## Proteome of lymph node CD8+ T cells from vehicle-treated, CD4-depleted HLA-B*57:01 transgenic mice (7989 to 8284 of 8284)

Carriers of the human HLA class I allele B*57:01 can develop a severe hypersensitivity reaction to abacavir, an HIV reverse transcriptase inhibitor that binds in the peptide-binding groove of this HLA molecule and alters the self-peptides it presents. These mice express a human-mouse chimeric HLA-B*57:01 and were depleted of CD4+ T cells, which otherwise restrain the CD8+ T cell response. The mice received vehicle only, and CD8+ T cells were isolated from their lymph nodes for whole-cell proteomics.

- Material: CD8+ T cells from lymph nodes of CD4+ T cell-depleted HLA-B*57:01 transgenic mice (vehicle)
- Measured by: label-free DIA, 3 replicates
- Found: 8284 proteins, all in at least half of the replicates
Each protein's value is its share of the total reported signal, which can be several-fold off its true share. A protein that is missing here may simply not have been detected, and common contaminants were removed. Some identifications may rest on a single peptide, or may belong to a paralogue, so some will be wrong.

| gene name | protein id | name | share (ppm) | found in |
| --- | --- | --- | --- | --- |
| Gpt2 | Q8BGT5 | Alanine aminotransferase 2 | 0.52 | 2/3 |
| Btrc | Q3ULA2 | F-box/WD repeat-containing protein 1A | 0.52 | 3/3 |
| Gatm | Q9D964 | Glycine amidinotransferase, mitochondrial | 0.52 | 3/3 |
| Fggy | A2AJL3 | FGGY carbohydrate kinase domain-containing protein | 0.52 | 3/3 |
| Bik | O70337 | Bcl-2-interacting killer | 0.52 | 3/3 |
| Tmem62 | Q8BXJ9 | Transmembrane protein 62 | 0.52 | 3/3 |
| Alox15 | P39654 | Polyunsaturated fatty acid lipoxygenase ALOX15 | 0.52 | 3/3 |
| Papss2 | O88428 | Bifunctional 3'-phosphoadenosine 5'-phosphosulfate synthase 2 | 0.52 | 3/3 |
| Srr | Q9QZX7 | Serine racemase | 0.52 | 3/3 |
| Ankrd26 | Q811D2 | Ankyrin repeat domain-containing protein 26 | 0.52 | 3/3 |
| C1qb | P14106 | Complement C1q subcomponent subunit B | 0.52 | 3/3 |
| Fkbp10 | Q61576 | Peptidyl-prolyl cis-trans isomerase FKBP10 | 0.52 | 2/3 |
| Anln | Q8K298 | Anillin | 0.51 | 3/3 |
| Rbm18 | Q9CR83 | Probable RNA-binding protein 18 | 0.51 | 3/3 |
| Ctnnb1 | Q02248 | Catenin beta-1 | 0.51 | 3/3 |
| Utf1 | Q6J1H4 | Undifferentiated embryonic cell transcription factor 1 | 0.51 | 3/3 |
| Extl2 | Q9ES89 | Exostosin-like 2 | 0.51 | 3/3 |
| Insr | P15208 | Insulin receptor | 0.51 | 3/3 |
| Armcx2 | Q6A058 | Armadillo repeat-containing X-linked protein 2 | 0.51 | 3/3 |
| Katnbl1 | Q9CWJ3 | KATNB1-like protein 1 | 0.51 | 3/3 |
| Igfbp7 | Q61581 | Insulin-like growth factor-binding protein 7 | 0.51 | 2/3 |
| Ints6l | Q8BND4 | Integrator complex subunit 6-like | 0.5 | 3/3 |
| Alms1 | Q8K4E0 | Centrosome-associated protein ALMS1 | 0.5 | 2/3 |
| Ccpg1 | Q640L3 | Cell cycle progression protein 1 | 0.5 | 3/3 |
| Dcaf12 | Q8BGZ3 | DDB1- and CUL4-associated factor 12 | 0.5 | 2/3 |
| Serpine2 | Q07235 | Glia-derived nexin | 0.5 | 2/3 |
| Q9DAY5 | Q9DAY5 | UPF0669 protein C6orf120 homolog | 0.49 | 2/3 |
| Grik4 | Q8BMF5 | Glutamate receptor ionotropic, kainate 4 | 0.49 | 3/3 |
| Tmed8 | Q3UHI4 | Protein TMED8 | 0.49 | 3/3 |
| Numbl | O08919 | Numb-like protein | 0.49 | 3/3 |
| Zfyve21 | Q8VCM3 | Zinc finger FYVE domain-containing protein 21 | 0.49 | 3/3 |
| Cd160 | O88875 | CD160 antigen | 0.49 | 3/3 |
| Nufip1 | Q9QXX8 | FMR1-interacting protein NUFIP1 | 0.49 | 3/3 |
| Phlpp2 | Q8BXA7 | PH domain leucine-rich repeat-containing protein phosphatase 2 | 0.49 | 3/3 |
| Plekha3 | Q9ERS4 | Pleckstrin homology domain-containing family A member 3 | 0.49 | 3/3 |
| Slc38a9 | Q8BGD6 | Neutral amino acid transporter 9 | 0.49 | 2/3 |
| Cd7 | P50283 | T-cell antigen CD7 | 0.49 | 3/3 |
| Kbtbd8 | Q3UQV5 | Kelch repeat and BTB domain-containing protein 8 | 0.48 | 3/3 |
| Fes | P16879 | Tyrosine-protein kinase Fes/Fps | 0.48 | 3/3 |
| Rnase6 | Q9D244 | Ribonuclease K6 | 0.48 | 2/3 |
| Tlr13 | Q6R5N8 | Toll-like receptor 13 | 0.48 | 2/3 |
| Bub1b | Q9Z1S0 | Mitotic checkpoint serine/threonine-protein kinase BUB1 beta | 0.48 | 3/3 |
| Fancl | Q9CR14 | E3 ubiquitin-protein ligase FANCL | 0.48 | 3/3 |
| Dclre1b | Q8C7W7 | 5' exonuclease Apollo | 0.48 | 2/3 |
| Ogfod2 | Q9CQ04 | 2-oxoglutarate and iron-dependent oxygenase domain-containing protein 2 | 0.48 | 3/3 |
| Srebf1 | Q9WTN3 | Sterol regulatory element-binding protein 1 | 0.47 | 3/3 |
| Slc39a11 | Q8BWY7 | Zinc transporter ZIP11 | 0.47 | 3/3 |
| Adck2 | Q6NSR3 | Uncharacterized aarF domain-containing protein kinase 2 | 0.47 | 3/3 |
| P01796 | P01796 | Ig heavy chain V-III region A4 | 0.47 | 2/3 |
| Zrsr2-ps1 | Q64707 | U2 small nuclear ribonucleoprotein auxiliary factor 35 kDa subunit-related protein 2-like | 0.47 | 2/3 |
| Cacnb1 | Q8R3Z5 | Voltage-dependent L-type calcium channel subunit beta-1 | 0.47 | 3/3 |
| Ltc4s | Q60860 | Leukotriene C4 synthase | 0.47 | 2/3 |
| Iglc2 | P01844 | Ig lambda-2 chain C region | 0.47 | 2/3 |
| Frmd6 | Q8C0V9 | FERM domain-containing protein 6 | 0.47 | 3/3 |
| Zscan12 | Q9Z1D7 | Zinc finger and SCAN domain-containing protein 12 | 0.46 | 3/3 |
| Plin1 | Q8CGN5 | Perilipin-1 | 0.46 | 2/3 |
| Asxl1 | P59598 | Polycomb group protein ASXL1 | 0.46 | 3/3 |
| Adrb2 | P18762 | Beta-2 adrenergic receptor | 0.46 | 3/3 |
| Slc7a6 | Q8BGK6 | Y+L amino acid transporter 2 | 0.46 | 3/3 |
| Ckap2 | Q3V1H1 | Cytoskeleton-associated protein 2 | 0.46 | 3/3 |
| Nfasc | Q810U3 | Neurofascin | 0.45 | 3/3 |
| Ankh | Q9JHZ2 | Mineralization regulator ANKH | 0.45 | 3/3 |
| Tagln | P37804 | Transgelin | 0.45 | 2/3 |
| Tmem248 | Q3TBN1 | Transmembrane protein 248 | 0.45 | 3/3 |
| Fam234b | Q8BYI8 | Protein FAM234B | 0.45 | 2/3 |
| Snx16 | Q8C080 | Sorting nexin-16 | 0.45 | 3/3 |
| Mastl | Q8C0P0 | Serine/threonine-protein kinase greatwall | 0.45 | 2/3 |
| Znf784 | Q8BI69 | Zinc finger protein 784 | 0.45 | 3/3 |
| Tgoln1 | Q62313 | Trans-Golgi network integral membrane protein 1 | 0.45 | 3/3 |
| Skil | Q60665 | Ski-like protein | 0.45 | 3/3 |
| Trim36 | Q80WG7 | E3 ubiquitin-protein ligase Trim36 | 0.45 | 2/3 |
| Tob2 | Q9JM55 | Protein Tob2 | 0.44 | 2/3 |
| Nus1 | Q99LJ8 | Dehydrodolichyl diphosphate synthase complex subunit Nus1 | 0.44 | 3/3 |
| Arsg | Q3TYD4 | Arylsulfatase G | 0.44 | 3/3 |
| Afap1 | Q80YS6 | Actin filament-associated protein 1 | 0.44 | 3/3 |
| Bmp7/Bmp5 | P23359 | Bone morphogenetic protein 7 | 0.44 | 3/3 |
| Mast2 | Q60592 | Microtubule-associated serine/threonine-protein kinase 2 | 0.44 | 3/3 |
| Abhd4 | Q8VD66 | (Lyso)-N-acylphosphatidylethanolamine lipase | 0.43 | 3/3 |
| Rab27b | Q99P58 | Ras-related protein Rab-27B | 0.43 | 2/3 |
| Znf569 | Q80W31 | Zinc finger protein 569 | 0.43 | 2/3 |
| Fam78a | Q8C552 | Protein FAM78A | 0.43 | 3/3 |
| Homer3 | Q99JP6 | Homer protein homolog 3 | 0.43 | 3/3 |
| Q8C3W1 | Q8C3W1 | Uncharacterized protein C1orf198 homolog | 0.43 | 3/3 |
| Mettl5 | Q8K1A0 | rRNA N(6)-adenosine-methyltransferase METTL5 | 0.43 | 3/3 |
| Zc4h2 | Q68FG0 | Zinc finger C4H2 domain-containing protein | 0.43 | 3/3 |
| Rnf168 | Q80XJ2 | E3 ubiquitin-protein ligase RNF168 | 0.43 | 2/3 |
| Btbd6 | Q8K2J9 | BTB/POZ domain-containing protein 6 | 0.43 | 3/3 |
| Xylb | Q3TNA1 | Xylulose kinase | 0.43 | 2/3 |
| Inpp5e | Q9JII1 | Phosphatidylinositol polyphosphate 5-phosphatase type IV | 0.42 | 3/3 |
| Dzip3 | Q7TPV2 | E3 ubiquitin-protein ligase DZIP3 | 0.42 | 3/3 |
| Tmem161b | Q8C2L6 | Transmembrane protein 161B | 0.42 | 2/3 |
| Egfl7 | Q9QXT5 | Epidermal growth factor-like protein 7 | 0.42 | 2/3 |
| Milr1 | Q3TB92 | Allergin-1 | 0.42 | 2/3 |
| Tanc2 | A2A690 | Protein TANC2 | 0.42 | 3/3 |
| Mcm10 | Q0VBD2 | Protein MCM10 homolog | 0.42 | 2/3 |
| Mis18bp1 | Q80WQ8 | Mis18-binding protein 1 | 0.41 | 3/3 |
| Pinx1 | Q9CZX5 | PIN2/TERF1-interacting telomerase inhibitor 1 | 0.41 | 3/3 |
| Lancl3 | Q8CD19 | LanC-like protein 3 | 0.41 | 2/3 |
| Efcab6 | Q6P1E8 | EF-hand calcium-binding domain-containing protein 6 | 0.41 | 3/3 |
| Csgalnact2 | Q8C1F4 | Chondroitin sulfate N-acetylgalactosaminyltransferase 2 | 0.41 | 2/3 |
| Dolk | Q8R2Y3 | Dolichol kinase | 0.41 | 3/3 |
| Gfra2 | O08842 | GDNF family receptor alpha-2 | 0.41 | 2/3 |
| Pskh1 | Q91YA2 | Serine/threonine-protein kinase H1 | 0.4 | 3/3 |
| Ptpro | E9Q612 | Receptor-type tyrosine-protein phosphatase O | 0.4 | 3/3 |
| Pla2g4c | Q64GA5 | Cytosolic phospholipase A2 gamma | 0.4 | 2/3 |
| Cxcr6 | Q9EQ16 | C-X-C chemokine receptor type 6 | 0.4 | 2/3 |
| Tbxa2r | P30987 | Thromboxane A2 receptor | 0.4 | 2/3 |
| Dtwd1 | Q9D8U7 | tRNA-uridine aminocarboxypropyltransferase 1 | 0.39 | 2/3 |
| Spint2 | Q9WU03 | Kunitz-type protease inhibitor 2 | 0.39 | 3/3 |
| Zbtb48 | Q1H9T6 | Zinc finger and BTB domain-containing protein 48 | 0.39 | 2/3 |
| Slc43a3 | A2AVZ9 | Equilibrative nucleobase transporter 1 | 0.39 | 2/3 |
| Znhit1 | Q8R331 | Zinc finger HIT domain-containing protein 1 | 0.39 | 3/3 |
| P3h1 | Q3V1T4 | Prolyl 3-hydroxylase 1 | 0.39 | 3/3 |
| Vezt | Q3ZK22 | Vezatin | 0.39 | 3/3 |
| Hemgn | Q9ERZ0 | Hemogen | 0.39 | 3/3 |
| Anks3 | Q9CZK6 | Ankyrin repeat and SAM domain-containing protein 3 | 0.38 | 3/3 |
| Gorab | Q8BRM2 | RAB6-interacting golgin | 0.38 | 3/3 |
| Tnks2 | Q3UES3 | Poly [ADP-ribose] polymerase tankyrase-2 | 0.38 | 3/3 |
| Baiap3 | Q80TT2 | BAI1-associated protein 3 | 0.38 | 3/3 |
| Zdhhc2 | P59267 | Palmitoyltransferase ZDHHC2 | 0.38 | 3/3 |
| Nipa2 | Q9JJC8 | Magnesium transporter NIPA2 | 0.38 | 3/3 |
| Psenen | Q9CQR7 | Gamma-secretase subunit PEN-2 | 0.38 | 2/3 |
| Rassf7 | Q9DD19 | Ras association domain-containing protein 7 | 0.37 | 2/3 |
| Gpat3 | Q8C0N2 | Glycerol-3-phosphate acyltransferase 3 | 0.37 | 2/3 |
| Tube1 | Q9D6T1 | Tubulin epsilon chain | 0.37 | 3/3 |
| Zc2hc1a | Q8BJH1 | Zinc finger C2HC domain-containing protein 1A | 0.37 | 2/3 |
| Nlrc4 | Q3UP24 | NLR family CARD domain-containing protein 4 | 0.36 | 2/3 |
| Caskin2 | Q8VHK1 | Caskin-2 | 0.36 | 3/3 |
| Leng9 | Q8BTN6 | Leukocyte receptor cluster member 9 | 0.35 | 3/3 |
| Sh3bp5 | Q9Z131 | SH3 domain-binding protein 5 | 0.35 | 2/3 |
| Pla2g4a | P47713 | Cytosolic phospholipase A2 | 0.35 | 2/3 |
| Plod1 | Q9R0E2 | Procollagen-lysine,2-oxoglutarate 5-dioxygenase 1 | 0.35 | 2/3 |
| Sdhaf3 | Q8BQU3 | Succinate dehydrogenase assembly factor 3, mitochondrial | 0.35 | 3/3 |
| Crtap | Q9CYD3 | Cartilage-associated protein | 0.35 | 3/3 |
| Kremen1 | Q99N43 | Kremen protein 1 | 0.34 | 3/3 |
| Setmar | Q80UJ9 | Histone-lysine N-methyltransferase SETMAR | 0.34 | 3/3 |
| Mfsd12 | Q3U481 | Major facilitator superfamily domain-containing protein 12 | 0.34 | 2/3 |
| Tmem50b | Q9D1X9 | Transmembrane protein 50B | 0.34 | 3/3 |
| Pet100 | P0DJE0 | Protein PET100 homolog, mitochondrial | 0.33 | 3/3 |
| Il15ra | Q60819 | Interleukin-15 receptor subunit alpha | 0.33 | 3/3 |
| Atp5mk | Q78IK2 | ATP synthase F(0) complex subunit k, mitochondrial | 0.33 | 3/3 |
| Ucp1 | P12242 | Mitochondrial brown fat uncoupling protein 1 | 0.33 | 2/3 |
| Mmp25 | Q3U435 | Matrix metalloproteinase-25 | 0.33 | 2/3 |
| Myo1d | Q5SYD0 | Unconventional myosin-Id | 0.33 | 3/3 |
| Atrn | Q9WU60 | Attractin | 0.33 | 2/3 |
| Lrrc8d | Q8BGR2 | Volume-regulated anion channel subunit LRRC8D | 0.32 | 3/3 |
| Slc35d2 | Q762D5 | Nucleotide sugar transporter SLC35D2 | 0.32 | 3/3 |
| Tspan2 | Q922J6 | Tetraspanin-2 | 0.32 | 3/3 |
| Arf3 | P61205 | ADP-ribosylation factor 3 | 0.32 | 2/3 |
| Adam8 | Q05910 | Disintegrin and metalloproteinase domain-containing protein 8 | 0.32 | 3/3 |
| Ammecr1 | Q9JHT5 | Nuclear protein AMMECR1 | 0.32 | 3/3 |
| C1qa | P98086 | Complement C1q subcomponent subunit A | 0.32 | 3/3 |
| Ect2 | Q07139 | Protein ECT2 | 0.32 | 3/3 |
| Tnfrsf1a | P25118 | Tumor necrosis factor receptor superfamily member 1A | 0.32 | 3/3 |
| Wdr62 | Q3U3T8 | WD repeat-containing protein 62 | 0.32 | 2/3 |
| Gsap | Q3TCV3 | Gamma-secretase-activating protein | 0.31 | 2/3 |
| Xrcc3 | Q9CXE6 | DNA repair protein XRCC3 | 0.31 | 3/3 |
| Cyp4b1 | Q64462 | Cytochrome P450 4B1 | 0.31 | 2/3 |
| Sh3gl3 | Q62421 | Endophilin-A3 | 0.31 | 3/3 |
| Rbak | Q8BQC8 | RB-associated KRAB zinc finger protein | 0.3 | 2/3 |
| Sec22c | Q8BXT9 | Vesicle-trafficking protein SEC22c | 0.3 | 3/3 |
| Cd101 | A8E0Y8 | Immunoglobulin superfamily member 2 | 0.3 | 3/3 |
| Txndc16 | Q7TN22 | Thioredoxin domain-containing protein 16 | 0.3 | 3/3 |
| Itgb4 | A2A863 | Integrin beta-4 | 0.3 | 2/3 |
| Sh2b3 | O09039 | SH2B adapter protein 3 | 0.3 | 2/3 |
| Ephx2 | P34914 | Bifunctional epoxide hydrolase 2 | 0.3 | 2/3 |
| Rab39a | Q8BHD0 | Ras-related protein Rab-39A | 0.3 | 2/3 |
| Ust | Q8BUB6 | Uronyl 2-sulfotransferase | 0.3 | 3/3 |
| Slc4a10 | Q5DTL9 | Sodium-driven chloride bicarbonate exchanger | 0.29 | 2/3 |
| Phf19 | Q9CXG9 | PHD finger protein 19 | 0.29 | 2/3 |
| Kiaa1328 | Q6NZK5 | Protein hinderin | 0.29 | 2/3 |
| Mfng | O09008 | Beta-1,3-N-acetylglucosaminyltransferase manic fringe | 0.29 | 2/3 |
| Plekhb2 | Q9QZC7 | Pleckstrin homology domain-containing family B member 2 | 0.29 | 3/3 |
| Hps4 | Q99KG7 | BLOC-3 complex member HPS4 | 0.29 | 3/3 |
| Otud1 | Q9CUB6 | OTU domain-containing protein 1 | 0.29 | 3/3 |
| Knl1 | Q66JQ7 | Outer kinetochore KNL1 complex subunit KNL1 | 0.29 | 2/3 |
| Slc39a1 | Q9QZ03 | Zinc transporter ZIP1 | 0.28 | 2/3 |
| Qprt | Q91X91 | Nicotinate-nucleotide pyrophosphorylase [carboxylating] | 0.28 | 2/3 |
| Avpi1 | Q9D7H4 | Arginine vasopressin-induced protein 1 | 0.28 | 2/3 |
| Rab39b | Q8BHC1 | Ras-related protein Rab-39B | 0.28 | 2/3 |
| Itih4 | A6X935 | Inter alpha-trypsin inhibitor, heavy chain 4 | 0.28 | 2/3 |
| Myl4 | P09541 | Myosin light chain 4 | 0.28 | 2/3 |
| Cyp1b1 | Q64429 | Cytochrome P450 1B1 | 0.28 | 3/3 |
| Nmes1 | Q810Q5 | Normal mucosa of esophagus-specific gene 1 protein | 0.28 | 2/3 |
| Neil3 | Q8K203 | Endonuclease 8-like 3 | 0.28 | 2/3 |
| Cnksr3 | Q8BMA3 | Connector enhancer of kinase suppressor of ras 3 | 0.28 | 3/3 |
| Psmg3 | Q9CZH3 | Proteasome assembly chaperone 3 | 0.27 | 3/3 |
| Tet2 | Q4JK59 | Methylcytosine dioxygenase TET2 | 0.27 | 2/3 |
| Pstpip2 | Q99M15 | Proline-serine-threonine phosphatase-interacting protein 2 | 0.27 | 3/3 |
| Slc36a1 | Q8K4D3 | Proton-coupled amino acid transporter 1 | 0.27 | 3/3 |
| Plxdc2 | Q9DC11 | Plexin domain-containing protein 2 | 0.26 | 3/3 |
| Ceacam1 | P31809 | Cell adhesion molecule CEACAM1 | 0.26 | 3/3 |
| Cdc6 | O89033 | Cell division control protein 6 homolog | 0.26 | 2/3 |
| Trim37 | Q6PCX9 | E3 ubiquitin-protein ligase TRIM37 | 0.26 | 3/3 |
| Q9CWB7 | Q9CWB7 | Glutaredoxin-like protein C5orf63 homolog | 0.26 | 2/3 |
| Trak1 | Q6PD31 | Trafficking kinesin-binding protein 1 | 0.26 | 2/3 |
| Zfp11 | P10751 | Zinc finger protein 11 | 0.26 | 3/3 |
| Aspn | Q99MQ4 | Asporin | 0.26 | 2/3 |
| Rfesd | Q8K2P6 | Rieske domain-containing protein | 0.26 | 2/3 |
| Selenom | Q8VHC3 | Selenoprotein M | 0.25 | 2/3 |
| Cd177 | Q8R2S8 | CD177 antigen | 0.25 | 2/3 |
| Ifitm10 | Q8BR26 | Interferon-induced transmembrane protein 10 | 0.25 | 2/3 |
| Cdc14a | Q6GQT0 | Dual specificity protein phosphatase CDC14A | 0.25 | 3/3 |
| Naprt | Q8CC86 | Nicotinate phosphoribosyltransferase | 0.25 | 3/3 |
| Zscan20 | B2KFW1 | Zinc finger and SCAN domain-containing protein 20 | 0.24 | 2/3 |
| Kank2 | Q8BX02 | KN motif and ankyrin repeat domain-containing protein 2 | 0.24 | 2/3 |
| Ppp1r15b | Q8BFW3 | Protein phosphatase 1 regulatory subunit 15B | 0.24 | 3/3 |
| Tubb1 | A2AQ07 | Tubulin beta-1 chain | 0.24 | 2/3 |
| Ptger2 | Q62053 | Prostaglandin E2 receptor EP2 subtype | 0.24 | 2/3 |
| Ppp1r12b | Q8BG95 | Protein phosphatase 1 regulatory subunit 12B | 0.23 | 2/3 |
| Fam114a1 | Q9D281 | Protein Noxp20 | 0.23 | 3/3 |
| Edem2 | Q8BJT9 | ER degradation-enhancing alpha-mannosidase-like protein 2 | 0.23 | 2/3 |
| Cercam | A3KGW5 | Inactive glycosyltransferase 25 family member 3 | 0.23 | 3/3 |
| Entpd2 | O55026 | Ectonucleoside triphosphate diphosphohydrolase 2 | 0.22 | 2/3 |
| Rfng | O09009 | Beta-1,3-N-acetylglucosaminyltransferase radical fringe | 0.22 | 3/3 |
| Ppm1l | Q8BHN0 | Protein phosphatase 1L | 0.22 | 3/3 |
| P01634 | P01634 | Ig kappa chain V-V region MOPC 21 | 0.22 | 2/3 |
| Rhbdd2 | Q8VEK2 | Rhomboid domain-containing protein 2 | 0.22 | 3/3 |
| Ercc8 | Q8CFD5 | DNA excision repair protein ERCC-8 | 0.21 | 2/3 |
| Pla2g7 | Q60963 | Platelet-activating factor acetylhydrolase | 0.21 | 2/3 |
| Ypel3 | P61237 | Protein yippee-like 3 | 0.21 | 3/3 |
| Pde5a | Q8CG03 | cGMP-specific 3',5'-cyclic phosphodiesterase | 0.21 | 2/3 |
| Mmp9 | P41245 | Matrix metalloproteinase-9 | 0.21 | 3/3 |
| Ctsf | Q9R013 | Cathepsin F | 0.2 | 2/3 |
| Slc39a9 | Q8BFU1 | Zinc transporter ZIP9 | 0.2 | 2/3 |
| Nudt17 | Q9CWD3 | m7GpppN-mRNA hydrolase NUDT17 | 0.2 | 2/3 |
| Crcp | O35427 | DNA-directed RNA polymerase III subunit RPC9 | 0.2 | 3/3 |
| Znf367 | Q0VDT2 | Zinc finger protein 367 | 0.2 | 2/3 |
| Slc7a7 | Q9Z1K8 | Y+L amino acid transporter 1 | 0.2 | 2/3 |
| Lig4 | Q8BTF7 | DNA ligase 4 | 0.2 | 2/3 |
| Kifc3 | O35231 | Kinesin-like protein KIFC3 | 0.19 | 3/3 |
| Dbn1 | Q9QXS6 | Drebrin | 0.19 | 2/3 |
| Cdc42se1 | Q8BHL7 | CDC42 small effector protein 1 | 0.19 | 3/3 |
| Mfhas1 | Q3V1N1 | Malignant fibrous histiocytoma-amplified sequence 1 homolog | 0.19 | 2/3 |
| Tspan7 | Q62283 | Tetraspanin-7 | 0.19 | 3/3 |
| Nuf2 | Q99P69 | Kinetochore protein Nuf2 | 0.19 | 2/3 |
| Sall2 | Q9QX96 | Sal-like protein 2 | 0.18 | 3/3 |
| Rpgrip1 | Q9EPQ2 | X-linked retinitis pigmentosa GTPase regulator-interacting protein 1 | 0.18 | 2/3 |
| Fkbp7 | O54998 | Peptidyl-prolyl cis-trans isomerase FKBP7 | 0.17 | 3/3 |
| Ckap2l | Q7TS74 | Cytoskeleton-associated protein 2-like | 0.17 | 2/3 |
| Rab11fip2 | G3XA57 | Rab11 family-interacting protein 2 | 0.17 | 3/3 |
| Clcn6 | O35454 | H(+)/Cl(-) exchange transporter 6 | 0.17 | 3/3 |
| Mthfd2l | D3YZG8 | Bifunctional methylenetetrahydrofolate dehydrogenase/cyclohydrolase 2, mitochondrial | 0.17 | 3/3 |
| Znf329 | Q6GQR8 | Zinc finger protein 329 | 0.17 | 3/3 |
| Znf271 | P15620 | Zinc finger protein 271 | 0.17 | 2/3 |
| Kctd13 | Q8BGV7 | BTB/POZ domain-containing adapter for CUL3-mediated RhoA degradation protein 1 | 0.17 | 2/3 |
| Cln8 | Q9QUK3 | Protein CLN8 | 0.17 | 3/3 |
| Tlr12 | Q6QNU9 | Toll-like receptor 12 | 0.17 | 2/3 |
| Itga2b | Q9QUM0 | Integrin alpha-IIb | 0.17 | 2/3 |
| Nat9 | Q3UG98 | Alpha/beta-tubulin-N-acetyltransferase 9 | 0.16 | 2/3 |
| Pagr1a | Q99L02 | PAXIP1-associated glutamate-rich protein 1A | 0.16 | 2/3 |
| Phlda3 | Q9WV95 | Pleckstrin homology-like domain family A member 3 | 0.16 | 2/3 |
| Znf426 | Q8R1D1 | Zinc finger protein 426 | 0.16 | 2/3 |
| Alpl | P09242 | Alkaline phosphatase, tissue-nonspecific isozyme | 0.16 | 2/3 |
| Atp1a3 | Q6PIC6 | Sodium/potassium-transporting ATPase subunit alpha-3 | 0.16 | 2/3 |
| Zdhhc9 | P59268 | Palmitoyltransferase ZDHHC9 | 0.15 | 3/3 |
| Csf1 | P07141 | Macrophage colony-stimulating factor 1 | 0.15 | 2/3 |
| Zswim9 | Q6DI92 | Uncharacterized protein ZSWIM9 | 0.15 | 2/3 |
| Optn | Q8K3K8 | Optineurin | 0.15 | 2/3 |
| Selenop | P70274 | Selenoprotein P | 0.15 | 2/3 |
| Mfap3 | Q922T2 | Microfibril-associated glycoprotein 3 | 0.15 | 2/3 |
| Mt2 | P02798 | Metallothionein-2 | 0.14 | 3/3 |
| Alkbh2 | Q6P6J4 | DNA oxidative demethylase ALKBH2 | 0.14 | 2/3 |
| Abat | P61922 | 4-aminobutyrate aminotransferase, mitochondrial | 0.14 | 2/3 |
| Xk | Q9QXY7 | Endoplasmic reticulum membrane adapter protein XK | 0.14 | 3/3 |
| Lpar5 | Q149R9 | Lysophosphatidic acid receptor 5 | 0.14 | 2/3 |
| Pomt2 | Q8BGQ4 | Protein O-mannosyl-transferase 2 | 0.14 | 2/3 |
| Maf | P54843 | Transcription factor Maf | 0.14 | 2/3 |
| Nqo1 | Q64669 | NAD(P)H dehydrogenase [quinone] 1 | 0.13 | 2/3 |
| Habp2 | Q8K0D2 | Factor VII-activating protease | 0.12 | 2/3 |
| Flywch2 | Q9CQE9 | FLYWCH family member 2 | 0.12 | 2/3 |
| Ankrd40 | Q5SUE8 | Ankyrin repeat domain-containing protein 40 | 0.12 | 2/3 |
| Cited2 | O35740 | Cbp/p300-interacting transactivator 2 | 0.12 | 3/3 |
| Gpsm2 | Q8VDU0 | G-protein-signaling modulator 2 | 0.12 | 2/3 |
| Zfp58 | P16372 | Zinc finger protein 58 | 0.12 | 2/3 |
| Rell1 | Q8K2J7 | RELT-like protein 1 | 0.12 | 3/3 |
| Tef | Q9JLC6 | Thyrotroph embryonic factor | 0.12 | 2/3 |
| Tmem163 | Q8C996 | Transmembrane protein 163 | 0.1 | 2/3 |
| Ip6k2 | Q80V72 | Inositol hexakisphosphate kinase 2 | 0.092 | 2/3 |
| Snx8 | Q8CFD4 | Sorting nexin-8 | 0.089 | 2/3 |
| Lto1 | Q8CH62 | Protein LTO1 homolog | 0.089 | 2/3 |
| Gmpr | Q9DCZ1 | GMP reductase 1 | 0.086 | 2/3 |
| Acer3 | Q9D099 | Alkaline ceramidase 3 | 0.085 | 2/3 |
| Mfap4 | Q9D1H9 | Microfibril-associated glycoprotein 4 | 0.084 | 2/3 |
| Rhbdd1 | Q8BHC7 | Rhomboid-related protein 4 | 0.082 | 3/3 |
| Dync2i2 | Q5U4F6 | Cytoplasmic dynein 2 intermediate chain 2 | 0.082 | 2/3 |
| Epn2 | Q8CHU3 | Epsin-2 | 0.08 | 2/3 |
| Higd2a | Q9CQJ1 | HIG1 domain family member 2A | 0.079 | 2/3 |
| Slc46a3 | Q9DC26 | Lysosomal proton-coupled steroid conjugate and bile acid symporter SLC46A3 | 0.076 | 2/3 |
| Cdkn2a | Q64364 | Tumor suppressor ARF | 0.073 | 2/3 |
| Src | P05480 | Proto-oncogene tyrosine-protein kinase Src | 0.071 | 2/3 |
| Cyb561d2 | Q9WUE3 | Transmembrane reductase CYB561D2 | 0.063 | 2/3 |
| Cdkn2d | Q60773 | Cyclin-dependent kinase 4 inhibitor D | 0.057 | 2/3 |
| Nr4a1 | P12813 | Nuclear receptor subfamily 4 group A member 1 | 0.057 | 2/3 |
| Armc9 | Q9D2I5 | LisH domain-containing protein ARMC9 | 0.054 | 2/3 |
| Phyhd1 | Q9DB26 | Phytanoyl-CoA dioxygenase domain-containing protein 1 | 0.046 | 2/3 |